**Leaf membrane proteome of Arabidopsis thaliana carrying dexamethasone-inducible avrRpt2, before induction (1 to 218 of 2616)**

Rosette leaves of Arabidopsis plants carrying a dexamethasone-inducible avrRpt2 transgene were homogenized, and a membrane pellet was collected by ultracentrifugation at 100,000 x g. AvrRpt2 is a Pseudomonas syringae effector; the plant immune receptor RPS2 senses its activity and triggers effector-triggered immunity. These plants have functional RPM1 and RPS2 and were sampled at the moment dexamethasone was applied, before the effector is expressed.

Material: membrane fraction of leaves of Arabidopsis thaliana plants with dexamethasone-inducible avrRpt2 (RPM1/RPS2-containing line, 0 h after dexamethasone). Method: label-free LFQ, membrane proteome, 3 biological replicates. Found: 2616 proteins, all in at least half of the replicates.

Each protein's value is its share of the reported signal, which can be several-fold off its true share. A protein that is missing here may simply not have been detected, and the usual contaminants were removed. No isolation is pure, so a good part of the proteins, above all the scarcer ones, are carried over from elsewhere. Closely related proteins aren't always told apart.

rbcL (Ribulose bisphosphate carboxylase large chain) [O03042]: 8.2%, annotated in: plastid and chloroplast; BCA2 (Beta carbonic anhydrase 2, chloroplastic) [P42737]: 1.9%, annotated in: plastid and chloroplast; RBCS-1B (Ribulose bisphosphate carboxylase small subunit 1B, chloroplastic) [P10796]: 1.3%, annotated in: plastid and chloroplast; VHA-A (V-type proton ATPase catalytic subunit A) [O23654]: 1.3%, annotated in: vacuole; VHA-B1 (V-type proton ATPase subunit B1) [P11574]: 1.1%, annotated in: vacuole; PATL1 (Patellin-1) [Q56WK6]: 1%, annotated in: membrane and cytoplasm; atpB (ATP synthase subunit beta, chloroplastic) [P19366]: 0.91%, annotated in: plastid and chloroplast; GAPB (Glyceraldehyde-3-phosphate dehydrogenase GAPB, chloroplastic) [P25857]: 0.9%, annotated in: plastid and chloroplast; VHA-E1 (V-type proton ATPase subunit E1) [Q39258]: 0.83%, annotated in: vacuole; atpA (ATP synthase subunit alpha, chloroplastic) [P56757]: 0.82%, annotated in: plastid and chloroplast; RBCS-1A (Ribulose bisphosphate carboxylase small subunit 1A, chloroplastic) [P10795]: 0.81%, annotated in: plastid and chloroplast; AVP1 (Pyrophosphate-energized vacuolar membrane proton pump 1) [P31414]: 0.73%, annotated in: vacuole and endosome membrane; MS1 (5-methyltetrahydropteroyltriglutamate--homocysteine methyltransferase 1) [O50008]: 0.71%, annotated in: cytoplasm and cytosol; PSBO1 (Oxygen-evolving enhancer protein 1-1, chloroplastic) [P23321]: 0.63%, annotated in: plastid and chloroplast; At5g08690/At5g08670/At5g08680 (ATP synthase subunit beta-2, mitochondrial) [P83484]: 0.6%, annotated in: mitochondrion.
GAPC2 (Glyceraldehyde-3-phosphate dehydrogenase GAPC2, cytosolic) [Q9FX54]: 0.6%, annotated in: cytoplasm and nucleus; CPN60B1 (Chaperonin 60 subunit beta 1, chloroplastic) [P21240]: 0.56%, annotated in: plastid and chloroplast; VHA-C (V-type proton ATPase subunit C) [Q9SDS7]: 0.56%, annotated in: vacuole; ESM1 (GDSL esterase/lipase ESM1) [Q9LJG3]: 0.55%, annotated in: secreted; AT1G07930 (GTP binding Elongation factor Tu family protein): 0.54%; RPL4D (Large ribosomal subunit protein uL4y) [P49691]: 0.54%; TGG2 (Myrosinase 2) [Q9C5C2]: 0.52%; GAPA1 (Glyceraldehyde-3-phosphate dehydrogenase GAPA1, chloroplastic) [P25856]: 0.52%, annotated in: plastid and chloroplast; RBCS-3B (Ribulose bisphosphate carboxylase small subunit 3B, chloroplastic) [P10798]: 0.51%, annotated in: plastid and chloroplast; RCA (Ribulose bisphosphate carboxylase/oxygenase activase, chloroplastic) [P10896]: 0.5%, annotated in: plastid and chloroplast; ARP1 (Large ribosomal subunit protein uL3z) [P17094]: 0.5%, annotated in: cytoplasm; BCA1 (Beta carbonic anhydrase 1, chloroplastic) [P27140]: 0.48%, annotated in: plastid and chloroplast; BGLU18 (Beta-D-glucopyranosyl abscisate beta-glucosidase) [Q9SE50]: 0.48%, annotated in: endoplasmic reticulum; PGK1 (Phosphoglycerate kinase 1, chloroplastic) [Q9LD57]: 0.48%, annotated in: plastid and chloroplast; AHA1 (ATPase 1, plasma membrane-type) [P20649]: 0.47%, annotated in: cell membrane.
At2g07698 (ATPase, F1 complex, alpha subunit protein) [AT2G07698]: 0.46%; RPS3B (Small ribosomal subunit protein uS3y) [Q9M339]: 0.46%; BIP1 (Heat shock 70 kDa protein BIP1) [Q9LKR3]: 0.45%, annotated in: endoplasmic reticulum and nucleus; PCAP1 (Plasma membrane-associated cation-binding protein 1) [Q96262]: 0.45%, annotated in: cell membrane and cytoplasm; CHC1 (Clathrin heavy chain 1) [Q0WNJ6]: 0.44%, annotated in: cytoplasmic vesicle membrane and membrane; FBA2 (Fructose-bisphosphate aldolase 2, chloroplastic) [Q944G9]: 0.43%, annotated in: plastid and chloroplast; RPS5A (Small ribosomal subunit protein uS7z) [Q9ZUT9]: 0.43%; TKL-1 (Transketolase-1, chloroplastic) [Q8RWV0]: 0.42%, annotated in: plastid and chloroplast; RPP0B/RPP0A (Large ribosomal subunit protein uL10y) [Q42112]: 0.42%; SAHH1 (Adenosylhomocysteinase 1) [O23255]: 0.42%; ACT7 (Actin-7) [P53492]: 0.42%, annotated in: cytoplasm and cytoskeleton; GSTF2/GSTF3 (Glutathione S-transferase F2) [P46422]: 0.41%, annotated in: cytoplasm and cytosol; RPL12C/RPL12A (Large ribosomal subunit protein bL12cx) [P36212]: 0.4%, annotated in: plastid and chloroplast; LHCB1.3 (Chlorophyll a-b binding protein 1, chloroplastic) [P04778]: 0.39%, annotated in: plastid and chloroplast; VHA-a3 (V-type proton ATPase subunit a3) [Q8W4S4]: 0.39%, annotated in: vacuole.
CPN60A1 (Chaperonin 60 subunit alpha 1, chloroplastic) [P21238]: 0.37%, annotated in: plastid and chloroplast; HSP70-1 (Heat shock 70 kDa protein 1) [P22953]: 0.36%, annotated in: cytoplasm and cytosol; RPL8A (Large ribosomal subunit protein uL2z) [P46286]: 0.34%, annotated in: cytoplasm; PIP1-2 (Aquaporin PIP1-2) [Q06611]: 0.33%, annotated in: cell membrane; AAC1 (ADP,ATP carrier protein 1, mitochondrial) [P31167]: 0.32%, annotated in: mitochondrion; PIP2-1 (Aquaporin PIP2-1) [P43286]: 0.32%, annotated in: cell membrane; TUFA (Elongation factor Tu, chloroplastic) [P17745]: 0.32%, annotated in: plastid and chloroplast; RPL19A (Large ribosomal subunit protein eL19x) [Q9SRX2]: 0.32%; RPP2B (Large ribosomal subunit protein P2y) [Q9SLF7]: 0.31%; HSP90-2 (Heat shock protein 90-2) [P55737]: 0.31%, annotated in: cytoplasm; RPS8A (Small ribosomal subunit protein eS8z) [Q93VG5]: 0.31%; ABCG36 (ABC transporter G family member 36) [Q9XIE2]: 0.31%, annotated in: cell membrane and Golgi; RPS14B (Small ribosomal subunit protein uS11y) [Q9CAX6]: 0.3%, annotated in: cytoplasm; RPL13B (Large ribosomal subunit protein eL13z) [P41127]: 0.3%, annotated in: cytoplasm; BGLU23 (Beta-glucosidase 23) [Q9SR37]: 0.3%, annotated in: endoplasmic reticulum.
LOS1 (Elongation factor 2) [Q9ASR1]: 0.3%, annotated in: cytoplasm; VHA-G1 (V-type proton ATPase subunit G1) [O82628]: 0.3%, annotated in: cell membrane and vacuole; PBP1 (PYK10-binding protein 1) [O04314]: 0.3%, annotated in: cytoplasm; RPS6B (Small ribosomal subunit protein eS6y) [P51430]: 0.3%; psaD1 (Photosystem I reaction center subunit II-1, chloroplastic) [Q9S7H1]: 0.3%, annotated in: plastid and chloroplast; SHM1 (Serine hydroxymethyltransferase 1, mitochondrial) [Q9SZJ5]: 0.29%, annotated in: mitochondrion and cytoplasm; RPS4A/RPS4B (Small ribosomal subunit protein eS4z) [Q93VH9]: 0.28%, annotated in: cytoplasm; FBA8 (Fructose-bisphosphate aldolase 8, cytosolic) [Q9LF98]: 0.28%, annotated in: cytoplasm and cytosol; JAL35 (Jacalin-related lectin 35) [O04309]: 0.27%; At3g52300 (ATP synthase subunit d, mitochondrial) [Q9FT52]: 0.27%, annotated in: mitochondrion; RPS18A (Small ribosomal subunit protein uS13z/uS13y/uS13x) [P34788]: 0.27%, annotated in: cytoplasm; GLN2 (Glutamine synthetase, chloroplastic/mitochondrial) [Q43127]: 0.27%, annotated in: plastid and chloroplast; PATL2 (Patellin-2) [Q56ZI2]: 0.27%, annotated in: membrane and cytoplasm; RPL9B (Large ribosomal subunit protein uL6z/uL6y) [P49209]: 0.27%; RPL6C/RPL6B (Large ribosomal subunit protein eL6x) [Q9C9C5]: 0.27%.
RPL14B (Large ribosomal subunit protein eL14y) [Q9T043]: 0.27%; GRF1 (14-3-3-like protein GF14 chi) [P42643]: 0.27%, annotated in: nucleus and cytoplasm; RPL12B (Large ribosomal subunit protein uL11y) [Q9LFH5]: 0.26%; CAT2 (Catalase-2) [P25819]: 0.26%, annotated in: cytoplasm and cytosol; At1g13930 (Nodulin-related protein 2) [Q9XI93]: 0.25%; CLPC1 (Chaperone protein ClpC1, chloroplastic) [Q9FI56]: 0.25%, annotated in: plastid and chloroplast; GLU1 (Ferredoxin-dependent glutamate synthase 1, chloroplastic/mitochondrial) [Q9ZNZ7]: 0.25%, annotated in: plastid and chloroplast; NIT1 (Nitrilase 1) [P32961]: 0.25%; RPL21E/RPL21A (Large ribosomal subunit protein eL21x/eL21w) [Q9FDZ9]: 0.24%; GLDP1 (Glycine dehydrogenase (decarboxylating) 1, mitochondrial) [Q94B78]: 0.23%, annotated in: mitochondrion; RPS3AA (Small ribosomal subunit protein eS1z) [Q9CAV0]: 0.23%, annotated in: cytoplasm; VHA-D (V-type proton ATPase subunit D) [Q9XGM1]: 0.23%, annotated in: vacuole; ENO2 (Bifunctional enolase 2/transcriptional activator) [P25696]: 0.23%, annotated in: cytoplasm and cytosol; At2g30930 (unknown protein) [AT2G30930]: 0.22%; rps3 (Small ribosomal subunit protein uS3c) [P56798]: 0.22%, annotated in: plastid and chloroplast.
GLO1 (Glycolate oxidase 1) [Q9LRR9]: 0.22%, annotated in: peroxisome; MDH1 (Malate dehydrogenase 1, cytoplasmic) [P93819]: 0.22%, annotated in: cytoplasm; At4g23670 (Polyketide cyclase/dehydrase and lipid transport superfamily protein) [AT4G23670]: 0.21%; RPL4A (Large ribosomal subunit protein uL4z) [Q9SF40]: 0.21%; RPL7B (Large ribosomal subunit protein uL30y) [P60040]: 0.21%; LOX2 (Lipoxygenase 2, chloroplastic) [P38418]: 0.21%, annotated in: plastid and chloroplast; RPS9B (Small ribosomal subunit protein uS4z) [Q9LXG1]: 0.21%; RPL7AA (Large ribosomal subunit protein eL8z) [P49692]: 0.2%; MPPbeta (Probable mitochondrial-processing peptidase subunit beta, mitochondrial) [Q42290]: 0.2%, annotated in: mitochondrion; CAT3 (Catalase-3) [Q42547]: 0.2%, annotated in: peroxisome; At5g47190 (Large ribosomal subunit protein bL19cy) [Q8RXX5]: 0.2%, annotated in: plastid and chloroplast; ENODL2 (Early nodulin-like protein 2) [Q9T076]: 0.2%, annotated in: cell membrane; HSP90-7 (Endoplasmin homolog) [Q9STX5]: 0.2%, annotated in: endoplasmic reticulum; GGAT1 (Glutamate--glyoxylate aminotransferase 1) [Q9LR30]: 0.2%, annotated in: peroxisome; PSBQ1 (Oxygen-evolving enhancer protein 3-1, chloroplastic) [Q9XFT3]: 0.2%, annotated in: plastid and chloroplast.
GAPA2 (Glyceraldehyde-3-phosphate dehydrogenase GAPA2, chloroplastic) [Q9LPW0]: 0.19%, annotated in: plastid and chloroplast; RPS13B (Small ribosomal subunit protein uS15y) [P59224]: 0.19%; CTIMC (Triosephosphate isomerase, cytosolic) [P48491]: 0.19%, annotated in: cytoplasm and mitochondrion; At2g21870 (Probable ATP synthase 24 kDa subunit, mitochondrial) [Q9SJ12]: 0.19%, annotated in: mitochondrion; AT5G62700.1 (tubulin beta chain 3): 0.19%; LTA2 (Dihydrolipoyllysine-residue acetyltransferase component 4 of pyruvate dehydrogenase complex, chloroplastic) [Q9SQI8]: 0.18%, annotated in: plastid and chloroplast; RPL5A (Large ribosomal subunit protein uL18z) [Q8LBI1]: 0.18%, annotated in: cytoplasm and nucleus; VHA-H (V-type proton ATPase subunit H) [Q9LX65]: 0.18%, annotated in: vacuole; rps15 (Small ribosomal subunit protein uS15c) [P56805]: 0.18%, annotated in: plastid and chloroplast; DIM (Delta(24)-sterol reductase) [Q39085]: 0.18%, annotated in: microsome membrane; PPC2 (Phosphoenolpyruvate carboxylase 2) [Q5GM68]: 0.18%, annotated in: cytoplasm; PSBQ2 (Oxygen-evolving enhancer protein 3-2, chloroplastic) [Q41932]: 0.18%, annotated in: plastid and chloroplast; TGG1 (Myrosinase 1) [P37702]: 0.18%, annotated in: vacuole; AT5G19780.1 (tubulin alpha-5): 0.18%; METK4 (S-adenosylmethionine synthase 4) [Q9LUT2]: 0.18%, annotated in: cytoplasm.
CIP1 (COP1-interactive protein 1) [F4JZY1]: 0.17%, annotated in: cell membrane and cytoplasm; RPL17A (Large ribosomal subunit protein uL22z) [Q93VI3]: 0.17%; FLA8 (Fasciclin-like arabinogalactan protein 8) [O22126]: 0.17%, annotated in: cell membrane; At3g61260 (Uncharacterized protein At3g61260) [Q9M2D8]: 0.17%, annotated in: cell membrane; BCA4 (Beta carbonic anhydrase 4) [Q94CE4]: 0.17%, annotated in: cell membrane; CICDH (Cytosolic isocitrate dehydrogenase [NADP]) [Q9SRZ6]: 0.17%, annotated in: cytoplasm and cytosol; ANN1 (Annexin D1) [Q9SYT0]: 0.16%, annotated in: cytoplasm and cytosol; RPL28A (Large ribosomal subunit protein eL28z) [O82204]: 0.16%, annotated in: cytoplasm and nucleus; TPP2 (Tripeptidyl-peptidase 2) [F4JVN6]: 0.16%; ATPC1 (ATP synthase gamma chain 1, chloroplastic) [Q01908]: 0.16%, annotated in: plastid and chloroplast; ERD14 (Dehydrin ERD14) [P42763]: 0.16%; RPS2B/RPS2A/RPS2D (Small ribosomal subunit protein uS5y/uS5u/uS5v) [Q93VB8]: 0.16%; RPL18C (Large ribosomal subunit protein eL18x) [Q940B0]: 0.16%; LHCB5 (Chlorophyll a-b binding protein CP26, chloroplastic) [Q9XF89]: 0.15%, annotated in: plastid and chloroplast; VHA-d1 (V-type proton ATPase subunit d1) [Q9LJI5]: 0.15%, annotated in: vacuole.
RPS17B/RPS17D/RPS17A/… (Small ribosomal subunit protein eS17y) [Q9SJ36]: 0.15%; At5g39570 (Uncharacterized protein At5g39570) [Q9FKA5]: 0.15%; MPPalpha1 (Probable mitochondrial-processing peptidase subunit alpha-1, mitochondrial) [Q9ZU25]: 0.15%, annotated in: mitochondrion; PDIL1-1 (Protein disulfide isomerase-like 1-1) [Q9XI01]: 0.15%, annotated in: endoplasmic reticulum and vacuole; psbB (Photosystem II CP47 reaction center protein) [P56777]: 0.15%, annotated in: plastid and chloroplast; TIC110 (Protein TIC110, chloroplastic) [Q8LPR9]: 0.14%, annotated in: plastid and chloroplast; RPL3A (Large ribosomal subunit protein uL3c) [Q9SKX4]: 0.14%, annotated in: plastid and chloroplast; VDAC1 (Mitochondrial outer membrane protein porin 1) [Q9SRH5]: 0.14%, annotated in: mitochondrion; rpl2-A (Large ribosomal subunit protein uL2cz/uL2cy) [P56791]: 0.14%, annotated in: plastid and chloroplast; LAP1 (Leucine aminopeptidase 1) [P30184]: 0.14%, annotated in: cytoplasm; GDPDL1 (Glycerophosphodiester phosphodiesterase GDPDL1) [Q7Y208]: 0.14%, annotated in: cell membrane; At3g55800 (Sedoheptulose-1,7-bisphosphatase, chloroplastic) [P46283]: 0.14%, annotated in: plastid and chloroplast; RPL32A (Large ribosomal subunit protein eL32z) [P49211]: 0.14%; EIF4A1/TIF4A-3 (Eukaryotic initiation factor 4A-1) [P41376]: 0.14%, annotated in: cytoplasm; PTAC16 (Protein PLASTID TRANSCRIPTIONALLY ACTIVE 16, chloroplastic) [Q9STF2]: 0.13%, annotated in: plastid and chloroplast.
RPL15 (Large ribosomal subunit protein uL15c) [P25873]: 0.13%, annotated in: plastid and chloroplast; HSP70-6 (Heat shock 70 kDa protein 6, chloroplastic) [Q9STW6]: 0.13%, annotated in: plastid and chloroplast; FBA1 (Fructose-bisphosphate aldolase 1, chloroplastic) [Q9SJU4]: 0.13%, annotated in: plastid and chloroplast; CSP41B (Chloroplast stem-loop binding protein of 41 kDa b, chloroplastic) [Q9SA52]: 0.13%, annotated in: plastid and chloroplast; At5g40450 (unknown protein) [AT5G40450]: 0.13%; RPS6A (Small ribosomal subunit protein eS6z) [O48549]: 0.13%; GLL23 (Inactive GDSL esterase/lipase-like protein 23) [Q8W4H8]: 0.13%, annotated in: endoplasmic reticulum; CPN20 (20 kDa chaperonin, chloroplastic) [O65282]: 0.13%, annotated in: plastid and chloroplast; LFNR2 (Ferredoxin--NADP reductase, leaf isozyme 2, chloroplastic) [Q8W493]: 0.13%, annotated in: plastid and chloroplast; AT1G15820.1 (light harvesting complex photosystem II subunit 6): 0.13%; RPL18AB (Large ribosomal subunit protein eL20y) [P51418]: 0.13%; At1g32060 (Phosphoribulokinase, chloroplastic) [P25697]: 0.13%, annotated in: plastid and chloroplast; RPL10AA (Large ribosomal subunit protein uL1z) [Q8VZB9]: 0.13%; RPS25E/RPS25A (Small ribosomal subunit protein eS25w) [Q9T029]: 0.13%; At2g32240 (FUNCTIONS IN: molecular_function unknown) [AT2G32240]: 0.13%.
CPN60 (Chaperonin CPN60, mitochondrial) [P29197]: 0.12%, annotated in: mitochondrion; RPS20A (Small ribosomal subunit protein uS10z/uS10x) [P49200]: 0.12%; GLN1-2 (Glutamine synthetase cytosolic isozyme 1-2) [Q8LCE1]: 0.12%, annotated in: cytoplasm; CNX1 (Calnexin homolog 1) [P29402]: 0.12%, annotated in: endoplasmic reticulum; psbC (Photosystem II CP43 reaction center protein) [P56778]: 0.12%, annotated in: plastid and chloroplast; RPL36B (Large ribosomal subunit protein eL36y) [Q9M352]: 0.12%; GDH3 (Glycine cleavage system H protein 3, mitochondrial) [Q9LQL0]: 0.12%, annotated in: mitochondrion; EMB1467 (NADH dehydrogenase [ubiquinone] iron-sulfur protein 1, mitochondrial) [Q9FGI6]: 0.12%, annotated in: mitochondrion; EMB3003 (Dihydrolipoyllysine-residue acetyltransferase component 5 of pyruvate dehydrogenase complex, chloroplastic) [Q9C8P0]: 0.12%, annotated in: plastid and chloroplast; GDCST (Aminomethyltransferase, mitochondrial) [O65396]: 0.12%, annotated in: mitochondrion; At5g52840 (Probable NADH dehydrogenase [ubiquinone] 1 alpha subcomplex subunit 5, mitochondrial) [Q9FLX7]: 0.12%, annotated in: mitochondrion; ACA4 (Calcium-transporting ATPase 4, plasma membrane-type) [O22218]: 0.12%, annotated in: vacuole; RACK1A (Small ribosomal subunit protein RACK1z) [O24456]: 0.12%, annotated in: cytoplasm and nucleus; RABG3F (Ras-related protein RABG3f) [Q9LS94]: 0.12%, annotated in: endosome membrane and vacuole; RPL29 (Large ribosomal subunit protein uL29c) [Q9FJP3]: 0.12%, annotated in: plastid and chloroplast.
AGT1 (Serine--glyoxylate aminotransferase) [Q56YA5]: 0.12%, annotated in: peroxisome; GRF6 (14-3-3-like protein G-BOX factor 14 lambda) [P48349]: 0.12%, annotated in: nucleus and cell membrane; NDK1 (Nucleoside diphosphate kinase 1) [P39207]: 0.12%, annotated in: peroxisome and nucleus; PSAN (Photosystem I reaction center subunit N, chloroplastic) [P49107]: 0.12%, annotated in: plastid and chloroplast; psaB (Photosystem I P700 chlorophyll a apoprotein A2) [P56767]: 0.11%, annotated in: plastid and chloroplast; RPL22B (Large ribosomal subunit protein eL22z) [Q9M9W1]: 0.11%; RPL10C (Large ribosomal subunit protein uL16x) [Q93W22]: 0.11%; LFNR1 (Ferredoxin--NADP reductase, leaf isozyme 1, chloroplastic) [Q9FKW6]: 0.11%, annotated in: plastid and chloroplast; APX1 (L-ascorbate peroxidase 1, cytosolic) [Q05431]: 0.11%, annotated in: cytoplasm; RBG7 (Glycine-rich RNA-binding protein 7) [Q03250]: 0.11%, annotated in: cytoplasm and nucleus; RPL23A (Large ribosomal subunit protein uL14x/uL14z/uL14y) [P49690]: 0.11%; CCD1 (Carotenoid 9,10(9',10')-cleavage dioxygenase 1) [O65572]: 0.11%, annotated in: cytoplasm; ASNAP2 (Alpha-soluble NSF attachment protein 2) [Q9SPE6]: 0.11%, annotated in: membrane; COX6B-1 (Cytochrome c oxidase subunit 6b-1) [Q9S7L9]: 0.11%, annotated in: mitochondrion; RBG8 (Glycine-rich RNA-binding protein 8) [Q03251]: 0.11%, annotated in: cytoplasm and nucleus.
GSTF8 (Glutathione S-transferase F8, chloroplastic) [Q96266]: 0.11%, annotated in: plastid and chloroplast; PSAE1 (Photosystem I reaction center subunit IV A, chloroplastic) [Q9S831]: 0.11%, annotated in: plastid and chloroplast; RPL1 (Large ribosomal subunit protein uL1c) [Q9LY66]: 0.11%, annotated in: plastid and chloroplast; CDC48A/CDC48E/CDC48D (Cell division control protein 48 homolog A) [P54609]: 0.1%, annotated in: nucleus and cytoplasm; AT5G59840.1 (Ras-related small GTP-binding family protein): 0.1%; ACT2 (Actin-2) [Q96292]: 0.1%, annotated in: cytoplasm and cytoskeleton; HIR3 (Hypersensitive-induced response protein 3) [Q9SRH6]: 0.1%, annotated in: cell membrane; CYP19-1 (Peptidyl-prolyl cis-trans isomerase CYP19-1) [Q38900]: 0.1%, annotated in: cytoplasm; RPL6A (Large ribosomal subunit protein eL6z) [Q9FZ76]: 0.1%; CP12-1 (Calvin cycle protein CP12-1, chloroplastic) [O22914]: 0.1%, annotated in: plastid and chloroplast; DPE2 (4-alpha-glucanotransferase DPE2) [Q8RXD9]: 0.1%, annotated in: cytoplasm and cytosol; MDAR1 (Monodehydroascorbate reductase 1, peroxisomal) [Q9LFA3]: 0.1%, annotated in: peroxisome; GSTF9 (Glutathione S-transferase F9) [O80852]: 0.1%, annotated in: cytoplasm and cytosol; RPL34B (Large ribosomal subunit protein eL34y) [Q9FE65]: 0.1%; FBA5 (Fructose-bisphosphate aldolase 5, cytosolic) [O65581]: 0.1%, annotated in: cytoplasm and cytosol.
RH3 (DEAD-box ATP-dependent RNA helicase 3, chloroplastic) [Q8L7S8]: 0.1%, annotated in: plastid and chloroplast; rps8 (Small ribosomal subunit protein uS8c) [P56801]: 0.099%, annotated in: plastid and chloroplast; RPL13AB (Large ribosomal subunit protein uL13y) [Q9LRX8]: 0.099%; At3g13930 (Dihydrolipoyllysine-residue acetyltransferase component 2 of pyruvate dehydrogenase complex, mitochondrial) [Q8RWN9]: 0.098%, annotated in: mitochondrion; RPL11B/RPL11A (Large ribosomal subunit protein uL5y/uL5x/uL5w) [P42794]: 0.096%, annotated in: nucleus and cytoplasm; AKR2A (Ankyrin repeat domain-containing protein 2A) [Q9SAR5]: 0.096%, annotated in: cytoplasm and nucleus; RPL15A/RPL15B (Large ribosomal subunit protein eL15z) [O23515]: 0.096%; APA1 (Aspartic proteinase A1) [O65390]: 0.095%, annotated in: vacuole.

Besides membrane proteins such as tonoplast V-type ATPase subunits, the vacuolar pyrophosphatase AVP1, the plasma membrane H+-ATPase AHA1 and PIP aquaporins, the top of the list carries abundant chloroplast proteins led by the Rubisco large subunit. This is typical of a crude microsomal fraction from green tissue, where stroma-derived and thylakoid proteins co-sediment with membranes.